## Atp6v1g1 V-type proton ATPase subunit G 1, Mus musculus (entries 1 to 197 of 395)

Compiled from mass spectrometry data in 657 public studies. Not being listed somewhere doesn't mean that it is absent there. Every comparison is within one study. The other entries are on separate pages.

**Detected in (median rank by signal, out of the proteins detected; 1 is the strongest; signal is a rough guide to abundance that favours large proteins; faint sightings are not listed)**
somatosensory cortex [rank 28 of 250 (1 study)]
Hoxb8-derived macrophages [rank 150 of 5100 (2 studies, 58 to 240)]
cultured microglia [rank 230 of 7000 (1 study)]
liver-recruited macrophages [rank 200 of 4600 (1 study)]
osteoclasts [rank 190 of 3400 (1 study)]
splenic red pulp macrophages [rank 270 of 6400 (1 study)]
kidney abscess (Mus musculus with Staphylococcus aureus) [rank 170 of 2100 (1 study)]
peritoneal macrophages [rank 360 of 6800 (1 study)]
BV-2 cells [rank 380 of 6000 (5 studies, 220 to 1700)]
kidney tubules [rank 390 of 6100 (2 studies, 370 to 400)]
immortalized bone marrow-derived macrophages [rank 350 of 4400 (5 studies, 180 to 1700)]
macrophages [rank 400 of 5500 (2 studies, 390 to 420)]
renal proximal tubule cells [rank 260 of 2000 (1 study)]
abscess interface (Mus musculus with Staphylococcus aureus) [rank 270 of 2200 (1 study)]
frontal cortex [rank 380 of 4200 (3 studies, 310 to 1900)]
bone marrow-derived macrophages (Mus musculus with Mycobacterium avium) [rank 280 of 2100 (1 study)]
GT1-7 cells [rank 400 of 3700 (1 study)]
cortical neurons [rank 510 of 5500 (7 studies, 470 to 1900)]
CGR8 cells [rank 540 of 6000 (1 study)]
gonadal white adipocytes [rank 610 of 7600 (1 study)]
pancreatic islets [rank 520 of 5500 (7 studies, 420 to 1200)]
J774A.1 cells [rank 560 of 5900 (1 study)]
bone marrow-derived macrophages [rank 440 of 3500 (12 studies, middle half 260 to 720)]
retina [rank 430 of 3000 (14 studies, middle half 340 to 1000)]
kidney cortex [rank 320 of 1700 (2 studies, 140 to 500)]
blood myeloid cells [rank 600 of 6000 (1 study)]
alveolar macrophages [rank 510 of 4000 (1 study)]
Hoxb8-derived neutrophils [rank 510 of 3900 (1 study)]
kidney [rank 550 of 4600 (27 studies, middle half 330 to 1100)]
astrocytes [rank 680 of 6800 (2 studies, 270 to 1100)]
cancer-associated fibroblasts [rank 630 of 5500 (1 study)]
fetal liver HSPCs [rank 540 of 3800 (1 study)]
3T3-L1 adipocytes [rank 490 of 3000 (1 study)]
RIL-175 cells [rank 400 of 1900 (1 study)]
pancreatic beta cells [rank 490 of 2700 (2 studies, 90 to 890)]
bone marrow-derived dendritic cells [rank 530 of 2900 (2 studies, 510 to 550)]
cone photoreceptors [rank 330 of 1100 (1 study)]
pulmonary artery smooth muscle cells [rank 480 of 2200 (1 study)]
Neuro-2a cells [rank 740 of 5200 (4 studies, 370 to 1300)]
glomerulus [rank 760 of 5100 (4 studies, 250 to 1300)]
cortico-hippocampal neurons [rank 680 of 3800 (1 study)]
cultured hippocampal neurons [rank 740 of 4400 (1 study)]
BMA3.1A7 cells [rank 840 of 5500 (1 study)]
microglia [rank 870 of 5600 (8 studies, middle half 770 to 1300)]
oocytes and preimplantation embryos [rank 600 of 2600 (1 study)]
1-cell embryo [rank 520 of 2000 (2 studies, 420 to 630)]
bone marrow inflammatory monocytes [rank 980 of 6700 (1 study)]
metaphase II oocytes [rank 490 of 1600 (1 study)]
oocytes [rank 550 of 2000 (7 studies, 440 to 2100)]
suprachiasmatic nucleus [rank 470 of 1500 (1 study)]
bone marrow-derived dendritic cells (Mus musculus with Murine coronavirus) [rank 640 of 2600 (1 study)]
pancreatic cancer organoids [rank 900 of 5100 (1 study)]
peritoneal exudate cells [rank 880 of 4700 (1 study)]
neural retina [rank 1000 of 6200 (2 studies, 450 to 1600)]
urine [rank 330 of 640 (1 study)]
RAW264.7 cells (Mus musculus with Streptococcus suis) [rank 690 of 2800 (1 study)]
hippocampal neurons [rank 1100 of 7300 (2 studies, 550 to 1700)]
spinal cord macrophages [rank 1200 of 8400 (1 study)]
brain endothelial cells [rank 930 of 4900 (4 studies, 660 to 1300)]
full-grown oocytes [rank 630 of 2200 (1 study)]
2-cell embryo [rank 590 of 1800 (2 studies, 440 to 730)]
hematopoietic progenitor cells [rank 1100 of 6600 (1 study)]
4-cell embryo [rank 570 of 1700 (4 studies, 410 to 1300)]
hematopoietic stem cells [rank 980 of 5100 (2 studies, 800 to 1100)]
pancreatic cancer cells [rank 1200 of 7100 (1 study)]
Hepa 1-6 cells [rank 1100 of 6100 (2 studies, 680 to 1500)]
MIN6 cells [rank 1100 of 5600 (2 studies, 730 to 1400)]
pancreas [rank 1200 of 7400 (2 studies, 820 to 1600)]
intestinal epithelial cells [rank 1200 of 7300 (1 study)]
peritoneal mast cells [rank 980 of 4700 (1 study)]
Purkinje cells [rank 740 of 2600 (1 study)]
T cells [rank 1100 of 6100 (3 studies, 1000 to 3800)]
femur [rank 880 of 3700 (2 studies, 820 to 940)]
brainstem [rank 1000 of 5000 (2 studies, 890 to 1200)]
bone marrow [rank 1200 of 6200 (3 studies, 1100 to 1700)]
morula [rank 730 of 2400 (4 studies, 430 to 1600)]
dorsal root ganglion [rank 1300 of 7900 (3 studies, 1100 to 3700)]
primary neurons [rank 1100 of 5000 (2 studies, 470 to 1700)]
calvarial osteoblasts [rank 1100 of 4800 (1 study)]
visceral adipose tissue [rank 1200 of 6300 (2 studies, 570 to 1900)]
ventral tegmental area [rank 630 of 1700 (1 study)]
pelvis [rank 1200 of 6100 (1 study)]
striatum [rank 1100 of 5200 (8 studies, middle half 930 to 2700)]
bone marrow monocytes [rank 1000 of 4100 (1 study)]
RAW264.7 cells [rank 1100 of 5100 (4 studies, 410 to 1900)]
forearm bone [rank 1300 of 6400 (1 study)]
neuroblastoma tumor [rank 1400 of 8200 (2 studies, 1200 to 1700)]
lung adenocarcinoma cells [rank 1200 of 5500 (1 study)]
cortical cultures [rank 840 of 2700 (2 studies, 570 to 1100)]
AML12 cells [rank 1000 of 4100 (3 studies, 850 to 1500)]
Paneth cells (Mus musculus with Salmonella enterica) [rank 1100 of 4600 (1 study)]
8-cell embryo [rank 720 of 1900 (4 studies, 400 to 1700)]
large intestine [rank 1400 of 7300 (1 study)]
neural progenitor cells [rank 1100 of 4600 (2 studies, 960 to 1300)]
late 1-cell embryo [rank 1200 of 5200 (2 studies)]
cerebellum [rank 1000 of 3600 (9 studies, middle half 520 to 1200)]
rod photoreceptors [rank 540 of 1100 (1 study)]
immortalized macrophages [rank 980 of 3400 (2 studies, 310 to 1600)]
activated T cells [rank 800 of 2300 (1 study)]
C2C12 myotubes [rank 1000 of 3700 (4 studies, 340 to 2200)]
embryo [rank 1200 of 5400 (2 studies, 840 to 1600)]
small intestine epithelium [rank 1200 of 4900 (1 study)]
sciatic nerve [rank 1400 of 6400 (5 studies, 1000 to 2300)]
tear fluid [rank 620 of 1300 (2 studies, 510 to 720)]
gonadal adipose tissue [rank 1400 of 6400 (1 study)]
spinal cord [rank 1000 of 3400 (4 studies, 610 to 1300)]
hepatoma cells [rank 1600 of 8600 (1 study)]
small cell lung cancer cells [rank 1300 of 5700 (1 study)]
hypothalamus [rank 1100 of 3900 (9 studies, middle half 810 to 1200)]
cerebral cortex [rank 1200 of 4500 (13 studies, middle half 1100 to 1800)]
pluripotent stem cells [rank 1500 of 7000 (1 study)]
round spermatids [rank 1400 of 6100 (2 studies, 720 to 2000)]
late 2-cell embryo [rank 1300 of 5200 (2 studies, 1100 to 1400)]
prostate [rank 980 of 3100 (2 studies, 800 to 1200)]
reprogrammed hepatocytes [rank 1100 of 3800 (1 study)]
MII oocytes [rank 1300 of 5200 (3 studies, 1000 to 1400)]
cortex [rank 1200 of 4200 (3 studies, 770 to 1400)]
Hoxb8 progenitor cells [rank 1300 of 4800 (1 study)]
hepatocytes [rank 1200 of 3900 (3 studies, 220 to 2100)]
NCU10K cells [rank 1100 of 3600 (1 study)]
MEF cells [rank 1300 of 5100 (1 study)]
sperm [rank 1200 of 4200 (3 studies, 1100 to 2500)]
embryonic cerebral cortex [rank 1500 of 6200 (2 studies, 1100 to 1800)]
bronchoalveolar lavage fluid [rank 610 of 1100 (1 study)]
cortical GFP-negative cells [rank 1300 of 4700 (1 study)]
corpus callosum [rank 1400 of 5100 (2 studies, 530 to 2200)]
lung [rank 1400 of 5700 (14 studies, middle half 950 to 2100)]
AML cells [rank 1400 of 5600 (1 study)]
CD4+ T cells [rank 1600 of 6600 (6 studies, 1300 to 3800)]
olfactory bulb [rank 1200 of 3600 (3 studies, 260 to 1800)]
paw skin [rank 1600 of 6900 (2 studies, 1200 to 2100)]
cardiac outflow tract [rank 1600 of 6200 (1 study)]
embryonic fibroblasts [rank 1600 of 6400 (23 studies, middle half 1100 to 2800)]
cochlea [rank 710 of 1300 (1 study)]
spleen [rank 1700 of 7000 (10 studies, middle half 1500 to 2000)]
mIMCD-3 cells [rank 1400 of 4700 (1 study)]
hippocampus [rank 1300 of 4100 (37 studies, middle half 950 to 1800)]
leukemia stem cells [rank 1600 of 6100 (2 studies, 880 to 2300)]
saliva [rank 1100 of 2700 (1 study)]
podocytes [rank 1500 of 5500 (2 studies, 1200 to 1900)]
mammary tumor cells [rank 1100 of 2800 (2 studies, 980 to 1200)]
CD8+ T cells [rank 1700 of 6500 (14 studies, middle half 1000 to 3000)]
marginal zone B cells [rank 1400 of 4900 (1 study)]
splenic marginal zone B cells [rank 1400 of 4900 (1 study)]
intestine [rank 1800 of 7600 (3 studies, 820 to 2900)]
Paneth cells [rank 1400 of 4600 (1 study)]
cortical cultures (Mus musculus with Human alphaherpesvirus 1) [rank 1300 of 4100 (1 study)]
bEnd.3 cells [rank 1500 of 5300 (2 studies, 980 to 2100)]
subcutaneous white adipose tissue [rank 1600 of 6100 (3 studies, 1300 to 3300)]
MutuDC cells [rank 1700 of 6400 (1 study)]
brain [rank 1500 of 5000 (43 studies, middle half 1100 to 2300)]
primary hepatocytes [rank 1500 of 4900 (2 studies, 560 to 2400)]
preCFU-E bone marrow progenitors [rank 1400 of 4400 (1 study)]
colon [rank 1900 of 7500 (5 studies, 1400 to 2100)]
iKras PDAC cells [rank 1600 of 5100 (1 study)]
epididymal white adipose tissue [rank 1500 of 4800 (5 studies, 570 to 2400)]
kidney medullary cells [rank 1400 of 4200 (1 study)]
E0771 cells [rank 1700 of 6000 (1 study)]
subcutaneous adipose tissue [rank 1700 of 6200 (2 studies, 1000 to 2400)]
cecum [rank 1400 of 4200 (1 study)]
brown adipose tissue [rank 1500 of 4600 (7 studies, 1100 to 2500)]
medial forebrain bundle [rank 850 of 1500 (1 study)]
thymus [rank 2000 of 7800 (3 studies, 1000 to 2100)]
monocytic MDSCs [rank 970 of 1900 (1 study)]
embryonic stem cells [rank 1600 of 5000 (25 studies, middle half 1200 to 2100)]
adipose tissue [rank 1900 of 6500 (1 study)]
C2C12 myoblasts [rank 950 of 1700 (1 study)]
mixed forebrain culture [rank 1300 of 3300 (1 study)]
head [rank 1800 of 5800 (1 study)]
preMegE bone marrow progenitors [rank 1500 of 4200 (1 study)]
intestinal crypts [rank 1500 of 4100 (1 study)]
intestinal organoids [rank 1600 of 4600 (3 studies, 1200 to 2300)]
back skin [rank 1400 of 3600 (1 study)]
blastocyst [rank 1500 of 4300 (4 studies, 640 to 2400)]
neural stem cells [rank 1500 of 4000 (3 studies, 1300 to 1800)]
cardiac endothelial cells [rank 1100 of 2100 (1 study)]
tendon [rank 1500 of 3600 (1 study)]
circle of Willis [rank 1600 of 4000 (1 study)]
MPC3 cells [rank 1300 of 2500 (1 study)]
nucleus accumbens [rank 1000 of 1700 (4 studies, 860 to 3500)]
tenocytes [rank 2000 of 6200 (1 study)]
soleus muscle [rank 1700 of 4500 (4 studies, 760 to 3100)]
small intestine [rank 2000 of 6000 (2 studies, 1800 to 2200)]
skin [rank 1400 of 2700 (3 studies, 1100 to 2100)]
NIH-3T3 cells [rank 1700 of 4300 (7 studies, 570 to 2200)]
left ventricle [rank 1800 of 4800 (5 studies, 1200 to 2300)]
kidney glomerulus [rank 2500 of 8800 (1 study)]
blood progenitor cells [rank 2400 of 8300 (1 study)]
liver [rank 1900 of 5100 (64 studies, middle half 1400 to 2500)]
lung neutrophils [rank 1700 of 4000 (2 studies, 1600 to 1800)]
glomeruli [rank 2600 of 9700 (1 study)]
LM3 cells [rank 2000 of 5800 (1 study)]
ventral mesencephalon [rank 1000 of 1500 (1 study)]
Y1 cells [rank 1600 of 3400 (1 study)]
right ventricle [rank 1900 of 4900 (3 studies, 1800 to 2400)]
peripheral nerve [rank 1500 of 2900 (1 study)]
mast cells [rank 2200 of 6600 (1 study)]